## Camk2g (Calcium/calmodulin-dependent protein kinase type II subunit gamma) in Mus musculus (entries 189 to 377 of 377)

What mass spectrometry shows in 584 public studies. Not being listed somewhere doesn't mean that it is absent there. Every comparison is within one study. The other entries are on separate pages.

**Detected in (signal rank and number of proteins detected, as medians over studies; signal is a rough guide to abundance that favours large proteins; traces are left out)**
• Neuro-2a cells | #3100 of 7200 (2 studies, 2500 to 3800)
• brown adipose tissue | #2900 of 6000 (5 studies, 2500 to 4000)
• glomeruli | #3700 of 9700 (1 study)
• bone marrow | #3300 of 7600 (2 studies, 3200 to 3400)
• cortical GFP-negative cells | #2400 of 3900 (2 studies, 2200 to 2500)
• intestine | #3300 of 7600 (3 studies, 1700 to 3400)
• synovial fluid cells | #2100 of 3100 (1 study)
• gonadal adipose tissue | #3100 of 6400 (1 study)
• BV-2 cells | #3200 of 7100 (2 studies, 2600 to 3800)
• immortalized macrophages | #2700 of 4900 (1 study)
• microglia | #3100 of 6300 (7 studies, 1400 to 4700)
• bone marrow-derived macrophages | #3100 of 6300 (6 studies, 1800 to 3400)
• NSC-34 cells | #3100 of 6300 (1 study)
• CLU177 cells | #2500 of 4100 (1 study)
• neuroblastoma tumor | #3600 of 8200 (2 studies, 3100 to 4000)
• preMegE bone marrow progenitors | #2600 of 4200 (1 study)
• kidney glomerulus | #3700 of 8800 (1 study)
• forepaw | #2400 of 3500 (1 study)
• small intestine | #3400 of 6900 (1 study)
• paw skin | #3400 of 6900 (2 studies, 3000 to 3800)
• Ba/F3 cells | #3000 of 5300 (2 studies, 2400 to 3600)
• subcutaneous white adipose tissue | #3200 of 6100 (3 studies, 3000 to 3500)
• gastruloids | #3100 of 5500 (1 study)
• kidney medullary cells | #2700 of 4200 (1 study)
• MEF cells | #3000 of 5100 (1 study)
• immortalized bone marrow-derived macrophages | #3000 of 5100 (3 studies, 2400 to 3800)
• KPK cells | #2500 of 3700 (1 study)
• peritoneal macrophages | #3500 of 6800 (1 study)
• peritoneal mast cells | #2900 of 4700 (1 study)
• CGR8 cells | #3300 of 6000 (1 study)
• embryonic stem cells | #3100 of 5200 (19 studies, middle half 2600 to 3500)
• pluripotent stem cells | #3600 of 7000 (1 study)
• liver | #3600 of 6800 (19 studies, middle half 3300 to 4000)
• liver sinusoidal endothelial cells | #3500 of 6500 (1 study)
• iKras PDAC cells | #3100 of 5100 (1 study)
• gonadal white adipocytes | #3800 of 7600 (1 study)
• RAW264.7 cells | #3500 of 6200 (1 study)
• Hoxb8 progenitor cells | #3100 of 4800 (1 study)
• spleen | #4000 of 7800 (8 studies, middle half 3000 to 4200)
• pelvis | #3600 of 6100 (1 study)
• B16-F10 cells | #4000 of 7400 (1 study)
• J774A.1 cells | #3600 of 5900 (1 study)
• marginal zone B cells | #3300 of 4900 (1 study)
• splenic marginal zone B cells | #3300 of 4900 (1 study)
• forearm bone | #3800 of 6400 (1 study)
• hepatocytes | #4200 of 7700 (2 studies, 3800 to 4700)
• MIN6 cells | #4400 of 8300 (1 study)
• activated CD4+ T cells | #3400 of 4800 (1 study)
• Hepa 1-6 cells | #4300 of 7800 (1 study)
• mIMCD3 cells | #3600 of 5400 (1 study)
• adipose tissue | #4100 of 6500 (1 study)
• pancreatic epithelial cells | #3700 of 5400 (1 study)
• BMA3.1A7 cells | #3800 of 5500 (1 study)
• B cells | #4400 of 7000 (2 studies, 4300 to 4400)
• kidney tubules | #4100 of 6100 (2 studies, 3700 to 4400)
• femur | #4200 of 6200 (1 study)
• splenic red pulp macrophages | #4400 of 6400 (1 study)
• hepatoma cells | #5200 of 8600 (1 study)

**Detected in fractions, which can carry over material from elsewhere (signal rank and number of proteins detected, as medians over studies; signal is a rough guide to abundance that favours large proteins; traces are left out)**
• striatum, synaptosomes | #67 of 7800 (1 study)
• brain, synaptosomes | #35 of 1800 (1 study)
• prefrontal cortex, synaptic membranes | #140 of 3100 (1 study)
• hippocampus, synaptic membranes | #190 of 2900 (1 study)
• spinal cord, insoluble fraction | #270 of 3800 (1 study)
• inferior colliculus, synaptosome-enriched P2 fraction | #340 of 4700 (1 study)
• cerebral cortex, synaptoneurosomes | #470 of 5500 (2 studies, 350 to 590)
• heart left ventricle, soluble fraction | #410 of 3800 (1 study)
• hippocampus, autophagic vesicles | #290 of 1800 (1 study)
• cortical neurons, membranes | #310 of 1900 (1 study)
• cerebral cortex, synaptosomes | #580 of 6400 (2 studies, 540 to 620)
• skeletal muscle, insoluble fraction | #300 of 1800 (1 study)
• cerebral cortex, cytosol | #660 of 8200 (1 study)
• hippocampus, P2 membrane fraction | #400 of 2900 (1 study)
• skeletal muscle, myofibrillar fraction | #250 of 1100 (1 study)
• striatum, synaptic membranes | #400 of 2700 (2 studies, 260 to 550)
• brain, synaptic vesicles | #440 of 3100 (1 study)
• prostate dorsolateral lobe, extracellular matrix | #270 of 1200 (1 study)
• brain, synaptoneurosomes | #520 of 4300 (1 study)
• brain and spinal cord, myelin | #570 of 4400 (1 study)
• cerebellum, synaptic membranes | #480 of 3000 (1 study)
• synaptosomes | #500 of 3000 (1 study)
• hippocampus, cytosol | #960 of 7800 (1 study)
• hippocampus, synaptosomes | #760 of 4800 (5 studies, 380 to 840)
• brain, mitochondria | #570 of 2700 (2 studies, 490 to 660)
• brain, extracellular vesicles | #590 of 2400 (2 studies, 190 to 990)
• gastrocnemius muscle, soluble fraction | #790 of 4300 (1 study)
• skeletal muscle, soluble fraction | #740 of 3100 (1 study)
• brain, pericentric heterochromatin | #720 of 2800 (1 study)
• retina, membranes | #940 of 4200 (1 study)
• astrocytes, culture medium | #940 of 3400 (1 study)
• C2C12 cells, cytoplasm | #1300 of 6900 (1 study)
• brain endothelial cells, extracellular vesicles | #1200 of 4900 (1 study)
• bone marrow, cytoplasm | #1400 of 7300 (1 study)
• lung, nuclear extract | #2100 of 7400 (1 study)

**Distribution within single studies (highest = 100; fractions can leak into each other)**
• mesangial cells 100, glomerular endothelial cells 36, podocytes 22
• 8-cell embryo 100, 4-cell embryo 94, late 2-cell embryo 91, morula 86, down to blastocyst 39
• microglia 100, cultured microglia 87, BV-2 cells 46
• brain 100, liver 15, kidney 13
• brain 100, skeletal muscle 50, stomach 12, heart 9, down to liver 2
• dorsal spinal cord 100, dorsal root ganglion 57, sciatic nerve 46, paw skin 9
• frontal cortex 100, tectum 79, striatum 73, hippocampus 67, down to cerebellum 48
• fractions of 4T1 cells: large extracellular vesicles 100, small extracellular vesicles 77, motile vesicles 68, 2800 g pellet 53, down to blebbisomes 42

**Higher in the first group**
• trametinib plus nintedanib (3 days) vs untreated, in secreted proteins in concentrated culture supernatant of mouse 9091 pancreatic cancer cells: 1.7-fold (n=3)
• trametinib plus nintedanib (7 days) vs untreated, in secreted proteins in concentrated culture supernatant of mouse 9091 pancreatic cancer cells: 1.7-fold (n=3)
• TLR9 ligand added vs none, in wild-type B cells stimulated with anti-IgM and anti-CD40, in splenic CD23+ B cells from mice, purified and stimulated in vitro: 1.3-fold (n=4)
• TLR9 ligand added vs none, in Rock1 knockout B cells stimulated with anti-IgM and anti-CD40, in splenic CD23+ B cells from mice, purified and stimulated in vitro: 1.3-fold (n=4)
• 4 weeks vs 1 week of age, in brain of C57BL/6J mice: 1.6-fold (n=9)
• Emc3 knockout vs floxed control, in brown adipose tissue of mice: 1.8-fold (n=3)
• treated vs untreated, in distal colon of mice: 1.9-fold (n=8)
• CHIR99021 only (PD0325901 withdrawn) for 3 days vs 2iL, in mouse E14Tg2a embryonic stem cells: 2.1-fold (n=3)
• 120 h vs 0 h, in mouse embryonic stem cell-derived gastruloids: 1.6-fold (n=3)
• Rbm20-R636Q homozygous (DCM) vs wild type, both given PBS, in hearts of mice: 1.3-fold (n=4)
• day 4 neutrophils vs day 0 progenitors, control cells, in neutrophils differentiated from mouse Hoxb8 cells for 4 days vs mouse Hoxb8 cell-derived progenitors, before differentiation: 2.2-fold (n=3)
• day 21 vs day 7 of osteogenic differentiation, in matrix vesicles isolated from extracellular matrix of MC3T3-E1 mouse osteoblast cultures: 3.1-fold (n=3)
• RNF185 shRNA knockdown vs empty pLKO vector control, in mouse prostate cancer MPC3 cells: 1.9-fold (n=3)
• E15.5 vs E14, in neocortex lysate of CD-1 mice: 1.8-fold (n=3)
• postnatal day 15 vs day 10, in oocytes isolated from mouse ovaries: 2.2-fold (n=6)
• postnatal day 21 vs day 15, in oocytes isolated from mouse ovaries: 1.7-fold (n=6)
• human aromatase overexpression (AROM+) vs wild type, in testis of 11-month-old male mice: 1.9-fold (n=3)

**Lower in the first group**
• high-fat diet vs normal chow diet, in aorta arch of adult male Ldlr-/- mice: 1.5-fold (n=5)
• high-fat diet vs regular chow diet, 6 months, in aorta of Ldlr-deficient mice: 1.6-fold (n=4)
• smooth muscle Srf knockout vs Cre-negative control, in whole aorta of Srf-floxed mice treated with tamoxifen: 1.6-fold (n=6)
• activated vs naive, in primary B cells from mouse lymph nodes: 3.7-fold (n=3)
• anti-CD40 (40 h) vs naive, in B cells purified from lymph nodes of adult C57BL/6 mice: 1.7-fold (n=3)
• anti-IgM (40 h) vs naive, in B cells purified from lymph nodes of adult C57BL/6 mice: 1.7-fold (n=3)
• anti-IgM + anti-CD40 (40 h) vs naive, in B cells purified from lymph nodes of adult C57BL/6 mice: 1.6-fold (n=3)
• anti-IgM + IL-4 (40 h) vs naive, in B cells purified from lymph nodes of adult C57BL/6 mice: 3-fold (n=3)
• blastocyst vs full-grown oocyte, in blastocysts from C57BL/6J female x PWK/PhJ male mice, cultured in vitro from 8-cell embryos vs full-grown oocytes of C57BL/6J female mice: 4.3-fold (n=2)
• CD3/CD28 stimulation for 48 h vs not stimulated, Foxk1 knockout, in CD8+ T cells from wild-type mice: 2.4-fold (n=4)
• insulin glargine vs vehicle, in Atm knockout, in cerebellum of adult mice: 1.8-fold (n=3)
• wild-type C. rodentium-attached cells (6 dpi) vs uninfected, in EpCAM+ colonic epithelial cells sorted from distal colon of C57BL/6 mice: 1.4-fold (n=3)
• CRM12 C. rodentium-attached cells (6 dpi) vs uninfected, in EpCAM+ colonic epithelial cells sorted from distal colon of C57BL/6 mice: 1.5-fold (n=3)
• glutamate (240 min) vs untreated, in cultured primary cortical neurons from mouse embryos (DIV7): 1.9-fold (n=3)
• day 3 vs day 0 of reprogramming, wild-type, in mouse embryonic fibroblasts and early iPSC colonies during reprogramming with Yamanaka factors: 1.5-fold (n=3)
• serum/LIF steady state vs 2iL ground state, in mouse E14Tg2a embryonic stem cells: 1.8-fold (n=3)
• COX10 knockout vs wild type, in gastrocnemius muscle of adult male mice: 2-fold (n=3)
• heterozygous Chchd10 mutant knock-in vs wild type, in heart tissue of mice: 1.4-fold (n=4)
• transfected Kdo2-lipid A (1 ng/mL, 24 h) vs untreated, in immortalized bone-marrow-derived macrophages from mice: 2.3-fold (n=3)
• Pam3CSK4 priming then transfected Kdo2-lipid A vs untreated, in immortalized bone-marrow-derived macrophages from mice: 2.8-fold (n=3)
• Pam3CSK4 priming then transfected lipid IVa vs untreated, in immortalized bone-marrow-derived macrophages from mice: 3-fold (n=3)
• wild-type Citrobacter rodentium infection vs uninfected, in intestinal epithelial cells isolated from the colon of mice: 1.4-fold (n=2)
• 4 weeks vs 1 week of age, in kidney of C57BL/6J mice: 1.5-fold (n=10)
• IL-4 vs untreated, in cultured primary mouse mast cells: 1.5-fold (n=4)
• 4F mini-oocytes (day 21) vs in vivo fully grown oocytes, in oocyte-like cells (mini-oocytes) induced in culture from mouse embryonic stem cells vs fully grown oocytes collected from ovaries of mice: 7.5-fold (n=3)
• 8F mini-oocytes (day 21) vs in vivo fully grown oocytes, in oocyte-like cells (mini-oocytes) induced in culture from mouse embryonic stem cells vs fully grown oocytes collected from ovaries of mice: 6.4-fold (n=3)

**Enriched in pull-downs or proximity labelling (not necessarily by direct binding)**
• PKA phospho-substrate antibody pull-down vs IgG control, in anti-PKA phospho-substrate (RRXS/T) pull-downs from wild-type mouse brain: quantified only in PKA substrate IP (n=4)
• anti-MYT1L pull-down vs IgG control, in wild-type mice, in immunoprecipitates from brain hemispheres of newborn (P0) mice: 23-fold (n=3)
• anti-MYT1L pull-down vs IgG control, in heterozygous Myt1l mutant mice, in immunoprecipitates from brain hemispheres of newborn (P0) mice: 100-fold (n=3)
• anti-MYT1L pull-down vs IgG control, in homozygous Myt1l mutant mice, in immunoprecipitates from brain hemispheres of newborn (P0) mice: 18-fold (n=3)
• anti-14-3-3θ pull-down vs rabbit IgG pull-down in Cre control mice, in anti-14-3-3θ pull-downs from cortex of 3-month-old mice vs rabbit IgG control pull-downs from cortex of 3-month-old mice: 14-fold (n=12)
• HDAC1-FLAG pull-down vs control pull-down, in anti-FLAG pull-downs from mouse embryonic fibroblasts: 3.2-fold (n=4)
• BRD2 (anti-mAID) pull-down vs IgG control, in anti-mAID pull-downs from nuclear extracts of mouse embryonic stem cells with endogenous BRD2-mAID-V5: quantified only in BRD2 pull-down (n=3)
• PSD95-FLAG pull-down vs no-FLAG control, in anti-FLAG pull-downs from hippocampus of P150 mice: quantified only in P150 hippocampus WT (n=3)
• Avi-PLEKHS1 pull-down vs untagged control pull-down, Pten wild type, in streptavidin pull-downs from prostate of mice: 2.2-fold (n=2)
• R3 peptide pull-down vs A3 control peptide pull-down, in pull-downs with biotinylated peptides from sciatic nerve axoplasm of mice: 4.8-fold (n=3)
• B2 SINE 5' fragment RNA pull-down vs biotin-only pull-down, in sciatic nerve axoplasm of mice, pulled down with biotinylated RNA: 3.3-fold (n=3)
• B2 SINE 3' fragment RNA pull-down vs biotin-only pull-down, in sciatic nerve axoplasm of mice, pulled down with biotinylated RNA: 3-fold (n=3)

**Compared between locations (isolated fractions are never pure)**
• MoVes vs large EVs, in extracellular vesicles from mouse 4T1 breast cancer cells: 1.7-fold lower (n=3)
• brain capillary fraction vs whole brain lysate, in Mus musculus: 3.4-fold lower (n=4)
• isolated brain endothelial cells vs full brain tissue, in Mus musculus: 4.7-fold lower (n=4)
• cerebellum vs hippocampus, males, in Mus musculus synaptic membranes: 2.3-fold lower (n=4)
• cerebellum vs frontal cortex, in Mus musculus: 2.1-fold lower (n=8)
• dentate gyrus granule cells vs CA pyramidal cells, in Mus musculus: 1.7-fold higher (n=2)
• distal vs proximal colon epithelium, in Mus musculus: 1.8-fold higher (n=4)
• dorsal spinal cord vs dorsal root ganglia, in Mus musculus: 1.8-fold higher (n=6)
• hippocampus vs cerebral cortex, in Mus musculus: 1.6-fold lower (n=16)
• crypt region (Paneth cell-enriched) vs smooth muscle, in laser-capture microdissected regions of mouse small intestine: 5-fold lower (n=3)
• kidney vs brain, in Mus musculus: 19-fold lower (n=2)
• kidney vs brain, in Mus musculus: 7.6-fold lower (n=2)
• kidney vs liver, ZT4, in Mus musculus nuclear extract: 1.8-fold higher (n=3)
• Lgr5-high cells vs Lgr5-low cells, in Mus musculus: 1.9-fold lower (n=12)
• liver vs brain, in Mus musculus: 240-fold lower (n=2)
• liver vs brain, in Mus musculus: 6.8-fold lower (n=2)
• lung vs liver, ZT7, in Mus musculus nuclear extract: 3.1-fold higher (n=3)
• lung vs liver, ZT10, in Mus musculus nuclear extract: 4.3-fold higher (n=3)
• mesangial cells vs endothelial cells, in Mus musculus: 2.7-fold higher (n=5)
• sorted mast cells vs total peritoneal exudate cells, in Mus musculus: 7.5-fold higher (n=6)
• pDC vs cDC1, in Mus musculus: 1.8-fold higher (n=4)
• podocytes vs endothelial cells, in Mus musculus: 1.6-fold lower (n=5)
• type IIb vs type I fibers, in myosin-heavy-chain-immunolabeled, laser-microdissected skeletal muscle fibers from soleus and tibialis anterior of wild-type mice: 1.5-fold higher (n=15)
• telencephalon vs cerebellum, in Mus musculus: 1.4-fold higher (n=4)

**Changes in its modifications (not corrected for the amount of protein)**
• S315 phosphorylation (Q923T9): 4OHT induction of cRAF-ErT2 (2 h) vs non-induced, both with DMSO, in Erk1-knockout, Erk2-null mouse embryonic stem cells expressing analogue-sensitive Erk2 Q103A and inducible cRAF-ErT2: 9.1-fold higher (n=3)
• S319 phosphorylation (Q923T9): 4OHT induction of cRAF-ErT2 (2 h) vs non-induced, both with DMSO, in Erk1-knockout, Erk2-null mouse embryonic stem cells expressing analogue-sensitive Erk2 Q103A and inducible cRAF-ErT2: 6.3-fold higher (n=3)
• S36 phosphorylation (Q923T9): pilocarpine-induced status epilepticus vs mock treatment, both 4 h after, diazepam given to both, in hippocampus of adult male C57BL/6N mice: 2.1-fold higher (n=4)
• S381 phosphorylation (Q923T9): 32 °C vs 37 °C, both in 350 mOsm/l medium, in quiescent primary lung fibroblasts from mice, grown to confluence in culture: 1.4-fold lower (n=2)
• S384 phosphorylation (Q923T9): dexamethasone vs untreated, both insulin-stimulated, in mouse 3T3-L1 adipocytes differentiated in culture: 1.6-fold lower (n=4)
• S384 phosphorylation (Q923T9): 32 °C vs 37 °C, both in 350 mOsm/l medium, in quiescent primary lung fibroblasts from mice, grown to confluence in culture: 1.6-fold lower (n=2)
• S384 phosphorylation (Q923T9): Fgfr2 lacking exon 18 overexpression vs GFP, in mouse NMuMG mammary epithelial cells stably expressing the indicated construct: 2.1-fold higher (n=4)
• T287 phosphorylation (Q923T9): dexamethasone vs untreated, both insulin-stimulated, in mouse 3T3-L1 adipocytes differentiated in culture: 1.6-fold lower (n=4)
• T37 phosphorylation (Q923T9): high KCl (56 mM, 5 min) vs low KCl (5.6 mM, 5 min), in cultured hippocampal neurons from mouse embryos (DIV21): 2.5-fold higher (n=4)